**Foxk1-deficient mouse CD8+ T cells: 48 h CD3/CD28 stimulation versus unstimulated (1 to 201 of 3618)**

CD8+ T cells lacking the transcription factor Foxk1 were activated with anti-CD3/CD28 for 48 hours and compared with unstimulated cells of the same genotype. T cell receptor and CD28 signalling drive growth, metabolic reprogramming, proliferation and effector differentiation.

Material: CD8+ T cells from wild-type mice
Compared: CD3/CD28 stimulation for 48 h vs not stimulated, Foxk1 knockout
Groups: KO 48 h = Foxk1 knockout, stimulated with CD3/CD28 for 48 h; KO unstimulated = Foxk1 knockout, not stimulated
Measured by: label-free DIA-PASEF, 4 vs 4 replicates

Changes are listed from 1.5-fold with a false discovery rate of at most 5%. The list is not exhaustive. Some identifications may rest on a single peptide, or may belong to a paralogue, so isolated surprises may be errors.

Of 7311 proteins compared, 1947 were higher and 1671 lower in “KO 48 h” than in “KO unstimulated”.

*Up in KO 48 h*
Irf4 – Interferon regulatory factor 4: 95×, 4/4 agree, q=5e-07
Kif2c – Kinesin-like protein KIF2C: 37×, 4/4 agree, q=3e-07
Cks1b – Cyclin-dependent kinases regulatory subunit 1: 30×, 4/4 agree, q=3e-07
Irf8 – Interferon regulatory factor 8: 30×, 4/4 agree, q=3e-06
Top2a – DNA topoisomerase 2-alpha: 26×, 4/4 agree, q=7e-08
Kpna2 – Importin subunit alpha-1: 26×, 4/4 agree, q=4e-08
Tfrc – Transferrin receptor protein 1: 24×, 4/4 agree, q=1e-07
Hk2 – Hexokinase-2: 23×, 4/4 agree, q=4e-07
Dut – Deoxyuridine 5'-triphosphate nucleotidohydrolase: 22×, 4/4 agree, q=5e-08
Incenp – Inner centromere protein: 22×, 4/4 agree, q=1e-06
Scd2 – Stearoyl-CoA desaturase 2: 19×, 4/4 agree, q=2e-06
Uhrf1 – E3 ubiquitin-protein ligase UHRF1: 17×, 4/4 agree, q=4e-08
Gins1 – DNA replication complex GINS protein PSF1: 17×, 4/4 agree, q=4e-07
Cdk1 – Cyclin-dependent kinase 1: 16×, 4/4 agree, q=4e-07
Kif11 – Kinesin-like protein KIF11: 16×, 4/4 agree, q=1e-06
Kif4 – Chromosome-associated kinesin KIF4: 16×, 4/4 agree, q=2e-05
Dnph1 – 5-hydroxymethyl-dUMP N-hydrolase: 16×, 4/4 agree, q=1e-07
Cyp51a1 – Lanosterol 14-alpha demethylase: 16×, 4/4 agree, q=1e-07
Mki67 – Proliferation marker protein Ki-67: 16×, 4/4 agree, q=4e-08
Asns – Asparagine synthetase [glutamine-hydrolyzing]: 16×, 4/4 agree, q=2e-06
Pmvk – Phosphomevalonate kinase: 14×, 4/4 agree, q=1e-06
Cks2 – Cyclin-dependent kinases regulatory subunit 2: 14×, 4/4 agree, q=6e-05
Hmgcs1 – Hydroxymethylglutaryl-CoA synthase, cytoplasmic: 14×, 4/4 agree, q=2e-05
Timm17a – Mitochondrial import inner membrane translocase subunit Tim17-A: 14×, 4/4 agree, q=1e-07
Pole – DNA polymerase epsilon catalytic subunit A: 13×, 4/4 agree, q=5e-06
Trip13 – Pachytene checkpoint protein 2 homolog: 13×, 4/4 agree, q=7e-07
Lad1 – Ladinin-1: 13×, 4/4 agree, q=2e-06
Psmb5 – Proteasome subunit beta type-5: 13×, 4/4 agree, q=2e-07
Slc38a2 – Sodium-coupled neutral amino acid symporter 2: 13×, 4/4 agree, q=2e-06
Ercc6l – DNA excision repair protein ERCC-6-like: 12×, 4/4 agree, q=6e-07
Fanci – Fanconi anemia group I protein homolog: 12×, 4/4 agree, q=6e-06
Tbx21 – T-box transcription factor TBX21: 12×, 4/4 agree, q=3e-06
Ncaph – Condensin complex subunit 2: 12×, 4/4 agree, q=1e-07
Ccdc50 – Coiled-coil domain-containing protein 50: 12×, 4/4 agree, q=1e-07
Rad51ap1 – RAD51-associated protein 1: 12×, 4/4 agree, q=2e-06
Ncapg – Non-SMC condensin I complex, subunit G: 11×, 4/4 agree, q=1e-07
Rrm1 – Ribonucleoside-diphosphate reductase large subunit: 11×, 4/4 agree, q=2e-07
Iigp1 – Interferon-inducible GTPase 1: 11×, 4/4 agree, q=1e-06
Cd44 – CD44 antigen: 11×, 4/4 agree, q=0.0007
Tk1 – Thymidine kinase, cytosolic: 10×, 4/4 agree, q=0.0005
Alcam – Activated leukocyte cell adhesion molecule: 10×, 4/4 agree, q=1e-06
Wdhd1 – WD repeat and HMG-box DNA binding protein 1: 10×, 4/4 agree, q=4e-08
Slamf1 – Signaling lymphocytic activation molecule: 10×, 4/4 agree, q=2e-06
Fads1 – Acyl-CoA (8-3)-desaturase: 10×, 4/4 agree, q=9e-06
Nudt1 – Oxidized purine nucleoside triphosphate hydrolase: 10×, 4/4 agree, q=3e-06
Hells – Lymphocyte-specific helicase: 10×, 4/4 agree, q=2e-07
Lig1 – DNA ligase: 9.9×, 4/4 agree, q=4e-08
Ube2s – Ubiquitin-conjugating enzyme E2 S: 9.7×, 4/4 agree, q=2e-06
Eea1 – Early endosome antigen 1: 9.6×, 4/4 agree, q=1e-07
Donson – Protein downstream neighbor of Son: 9.6×, 4/4 agree, q=5e-06

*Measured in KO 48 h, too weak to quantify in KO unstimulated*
Gzmb – Granzyme B(G,H): 4/4 replicates
Il2ra – Interleukin-2 receptor subunit alpha: 4/4 replicates
Cdca3 – Cell division cycle-associated protein 3: 4/4 replicates
Tnfrsf9 – Tumor necrosis factor receptor superfamily member 9: 4/4 replicates
Bcat1 – Branched-chain-amino-acid aminotransferase, cytosolic: 4/4 replicates
Lag3 – Lymphocyte activation gene 3 protein: 4/4 replicates
Ccnb1 – G2/mitotic-specific cyclin-B1: 4/4 replicates
Tacc3 – Transforming acidic coiled-coil-containing protein 3: 4/4 replicates
Kif15 – Kinesin-like protein KIF15: 4/4 replicates
Kntc1 – Kinetochore-associated protein 1: 4/4 replicates
Ifng – Interferon gamma: 4/4 replicates
Nusap1 – Nucleolar and spindle-associated protein 1: 4/4 replicates
Ube2c – Ubiquitin-conjugating enzyme E2 C: 4/4 replicates
Cip2a – Protein CIP2A: 4/4 replicates
Chaf1a – Chromatin assembly factor 1 subunit A: 4/4 replicates
Ccna2 – Cyclin-A2: 4/4 replicates
Chek1 – Serine/threonine-protein kinase Chk1: 4/4 replicates
Tpx2 – Targeting protein for Xklp2: 4/4 replicates
Cdc45 – Cell division control protein 45 homolog: 4/4 replicates
Plscr1 – Phospholipid scramblase 1: 4/4 replicates
Bub1b – Mitotic checkpoint serine/threonine-protein kinase BUB1 beta: 4/4 replicates
Rad51 – DNA repair protein RAD51 homolog 1: 4/4 replicates
Racgap1 – Rac GTPase-activating protein 1: 4/4 replicates
Zwilch – Protein zwilch: 4/4 replicates
Crabp2 – Cellular retinoic acid-binding protein 2: 4/4 replicates
Hmgcr – 3-hydroxy-3-methylglutaryl-coenzyme A reductase: 4/4 replicates
Crtam – Cytotoxic and regulatory T-cell molecule: 4/4 replicates
Mcm10 – Protein MCM10 homolog: 4/4 replicates
Spc25 – Kinetochore protein Spc25: 4/4 replicates
Kif20a – Kinesin-like protein KIF20A: 4/4 replicates
Lta – Lymphotoxin-alpha: 4/4 replicates
Cdca2 – Cell division cycle-associated protein 2: 4/4 replicates
Nr4a3 – Nuclear receptor subfamily 4 group A member 3: 4/4 replicates
Ldlr – Low-density lipoprotein receptor: 4/4 replicates
Myc – Myelocytomatosis oncogene: 4/4 replicates
Mis18bp1 – Mis18-binding protein 1: 4/4 replicates
Hjurp – Holliday junction recognition protein: 4/4 replicates
Pbk – Lymphokine-activated killer T-cell-originated protein kinase: 4/4 replicates
Tnfsf8 – Tumor necrosis factor ligand superfamily member 8: 4/4 replicates
Siva1 – Apoptosis regulatory protein Siva: 4/4 replicates
Tnfsf11 – Tumor necrosis factor ligand superfamily member 11: 4/4 replicates
Ckap2 – Cytoskeleton-associated protein 2: 4/4 replicates
Rgs1 – Regulator of G-protein signaling 1: 4/4 replicates
Cdca5 – Sororin: 4/4 replicates
Ccnb2 – G2/mitotic-specific cyclin-B2: 4/4 replicates
Tnfrsf4 – Tumor necrosis factor receptor superfamily member 4: 4/4 replicates
Prelid1 – PRELI domain-containing protein 1, mitochondrial: 4/4 replicates
Neu3 – Sialidase-3: 4/4 replicates
Gabarapl1 – Gamma-aminobutyric acid receptor-associated protein-like 1: 4/4 replicates
Sqle – Squalene monooxygenase: 4/4 replicates
Fancd2 – Fanconi anemia group D2 protein homolog: 4/4 replicates

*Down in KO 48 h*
Znf652 – Zinc finger protein 652: 19×, 2/2 agree, q=6e-06
Tmsb4x – Thymosin beta-4: 18×, 4/4 agree, q=0.001
Tmem71 – Transmembrane protein 71: 15×, 2/2 agree, q=6e-06
Gzma – Granzyme A: 13×, 2/2 agree, q=0.002
Pdlim4 – PDZ and LIM domain protein 4: 13×, 4/4 agree, q=3e-06
Cdkn1b – Cyclin-dependent kinase inhibitor 1B: 12×, 4/4 agree, q=4e-07
Phf1 – PHD finger protein 1: 12×, 4/4 agree, q=2e-06
Rflnb – Refilin-B: 11×, 3/3 agree, q=3e-06
Hsd11b1 – 11-beta-hydroxysteroid dehydrogenase 1: 11×, 4/4 agree, q=1e-05
Slfn5 – Schlafen family member 5: 11×, 4/4 agree, q=2e-05
Pdcd4 – Programmed cell death protein 4: 11×, 4/4 agree, q=4e-08
Ripor2 – Rho family-interacting cell polarization regulator 2: 10×, 4/4 agree, q=2e-07
Idua – Alpha-L-iduronidase: 10×, 4/4 agree, q=5e-05
Art2b – T-cell ecto-ADP-ribosyltransferase 2: 8.9×, 2/2 agree, q=0.0005
Pyhin1 – Pyrin and HIN domain-containing protein 1: 8.8×, 4/4 agree, q=3e-07
Grn – Progranulin: 8.7×, 3/3 agree, q=0.0004
S100a13 – Protein S100-A13: 8.5×, 4/4 agree, q=0.0001
Hide1 – Protein HIDE1: 8.3×, 3/3 agree, q=5e-06
Cmpk2 – UMP-CMP kinase 2, mitochondrial: 8.3×, 4/4 agree, q=1e-05
Sgsh – Heparan N-sulfatase: 8.2×, 4/4 agree, q=2e-06
Arhgef18 – Rho guanine nucleotide exchange factor 18: 7.9×, 4/4 agree, q=4e-07
Mecp2 – Methyl-CpG-binding protein 2: 7.8×, 4/4 agree, q=1e-07
Ggt1 – Glutathione hydrolase 1 proenzyme: 7.8×, 3/3 agree, q=1e-06
Rasgrp2 – RAS guanyl-releasing protein 2: 7.7×, 4/4 agree, q=8e-07
Ifit1 – Antiviral innate immune response effector IFIT1: 7.7×, 4/4 agree, q=4e-05
Naga – Alpha-N-acetylgalactosaminidase: 7.5×, 4/4 agree, q=1e-07
Tdrp – Testis development-related protein: 7.5×, 4/4 agree, q=4e-07
Pld4 – 5'-3' exonuclease PLD4: 7.4×, 4/4 agree, q=9e-05
Ctsl – Procathepsin L: 7.4×, 4/4 agree, q=3e-06
Epsti1 – Epithelial-stromal interaction protein 1: 7.2×, 4/4 agree, q=5e-07
Gsn – Gelsolin: 7.1×, 4/4 agree, q=2e-06
Lgmn – Legumain: 7.1×, 4/4 agree, q=3e-05
S100a9 – Protein S100-A9: 7×, 4/4 agree, q=0.008
Dap – Death-associated protein 1: 6.9×, 4/4 agree, q=0.0009
Sp100 – Nuclear antigen Sp100: 6.9×, 4/4 agree, q=2e-07
Gbp8 – Guanylate-binding protein 8: 6.8×, 2/2 agree, q=2e-05
Ttc38 – Tetratricopeptide repeat protein 38: 6.8×, 4/4 agree, q=2e-07
Serpina3k – Serine (or cysteine) peptidase inhibitor, clade A, member 3K: 6.7×, 2/2 agree, q=0.0002
Serpinb1a – Leukocyte elastase inhibitor A: 6.7×, 4/4 agree, q=1e-05
Plbd1 – Phospholipase B-like 1: 6.7×, 3/3 agree, q=0.0003
Lmna – Prelamin-A/C: 6.5×, 4/4 agree, q=3e-06
Acyp1 – Acylphosphatase-1: 6.5×, 4/4 agree, q=4e-06
Hexb – Beta-hexosaminidase subunit beta: 6.4×, 4/4 agree, q=9e-07
Acss1 – Acetyl-coenzyme A synthetase 2-like, mitochondrial: 6.4×, 4/4 agree, q=2e-07
Prg2 – Bone marrow proteoglycan: 6.3×, 4/4 agree, q=0.0007
Ebpl – Emopamil-binding protein-like: 6.2×, 2/2 agree, q=6e-05
Acp5 – Tartrate-resistant acid phosphatase type 5: 6.2×, 4/4 agree, q=3e-05
Rigi – Antiviral innate immune response receptor RIG-I: 6.1×, 4/4 agree, q=1e-06
Pea15 – Astrocytic phosphoprotein PEA-15: 6×, 4/4 agree, q=0.0001
Padi2 – Protein-arginine deiminase type-2: 5.9×, 4/4 agree, q=1e-06

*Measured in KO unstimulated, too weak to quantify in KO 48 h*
Il4i1 – L-amino-acid oxidase: 4/4 replicates
Ifi206 – Interferon activated gene 206: 4/4 replicates
Atpif1 – ATP synthase F1 subunit epsilon: 4/4 replicates
Ramp1 – Receptor activity-modifying protein 1: 4/4 replicates
Klf3 – Krueppel-like factor 3: 4/4 replicates
Ids – Iduronate 2-sulfatase: 4/4 replicates
Nfic – Nuclear factor 1 C-type: 4/4 replicates
Epdr1 – Mammalian ependymin-related protein 1: 4/4 replicates
Ifit1bl1 – Interferon induced protein with tetratricpeptide repeats 1B like 1: 4/4 replicates
Mturn – Maturin: 4/4 replicates
Naaa – N-acylethanolamine acid amidase: 4/4 replicates
Scart2 – SCART2 splice variant A: 4/4 replicates
Pik3ip1 – Phosphoinositide-3-kinase-interacting protein 1: 4/4 replicates
Nfia – Nuclear factor 1 A-type: 4/4 replicates
Pold4 – DNA polymerase delta subunit 4: 4/4 replicates
Rapgef4 – Rap guanine nucleotide exchange factor 4: 4/4 replicates
H2-DMa – Class II histocompatibility antigen, M alpha chain: 4/4 replicates
Mug1 – Murinoglobulin-1: 4/4 replicates
Crebrf – CREB3 regulatory factor: 4/4 replicates
Dusp23 – Dual specificity protein phosphatase 23: 4/4 replicates
Cavin2 – Caveolae-associated protein 2: 4/4 replicates
Ccl21a/Ccl21b/Ccl21c – C-C motif chemokine 21a: 4/4 replicates
Scin – Scinderin: 4/4 replicates
Adh1 – Alcohol dehydrogenase 1: 4/4 replicates
Znf32 – Zinc finger protein 32: 4/4 replicates
P2rx7 – P2X purinoceptor 7: 4/4 replicates
Cd7 – T-cell antigen CD7: 4/4 replicates
Ctsh – Pro-cathepsin H: 4/4 replicates
Trp53inp1 – Tumor protein p53-inducible nuclear protein 1: 4/4 replicates
Cpq – Carboxypeptidase Q: 4/4 replicates
Ear2 – Eosinophil cationic protein 2: 4/4 replicates
Il7r – Interleukin-7 receptor subunit alpha: 4/4 replicates
Timp3 – Metalloproteinase inhibitor 3: 4/4 replicates
Dusp28 – Dual specificity phosphatase 28: 4/4 replicates
Mrm1 – rRNA methyltransferase 1, mitochondrial: 4/4 replicates
Lyz2 – Lysozyme C-2: 4/4 replicates
Slc49a4 – Solute carrier family 49 member 4: 4/4 replicates
Fbxw2 – F-box/WD repeat-containing protein 2: 4/4 replicates
Slc35b4 – Nucleotide sugar transporter SLC35B4: 4/4 replicates
Slpi – Antileukoproteinase: 4/4 replicates
Mfsd3 – Major facilitator superfamily domain-containing protein 3: 4/4 replicates
Ctso – Cathepsin O: 4/4 replicates
Znf628 – Zinc finger protein 628: 4/4 replicates
Crebl2 – cAMP-responsive element-binding protein-like 2: 4/4 replicates
Cav1/Cav3 – Caveolin-1: 4/4 replicates
Slc25a53 – Solute carrier family 25, member 53: 4/4 replicates
S1pr1 – Sphingosine 1-phosphate receptor 1: 4/4 replicates
Ear1 – Eosinophil cationic protein 1: 4/4 replicates
Nlrc3 – Protein NLRC3: 4/4 replicates
Tk2 – Thymidine kinase 2, mitochondrial: 4/4 replicates

Proteins that rise include the transcription factors IRF4 and IRF8, and activation markers such as IL-2 receptor alpha, 4-1BB, LAG3, granzyme B and interferon gamma. DNA replication and mitosis proteins increase, as do sterol-synthesis enzymes (HMGCS1, CYP51A1, PMVK) and nutrient-uptake proteins such as transferrin receptor and SLC38A2. The cell-cycle inhibitor p27 (CDKN1B), PDCD4, granzyme A and several lysosomal hydrolases fall.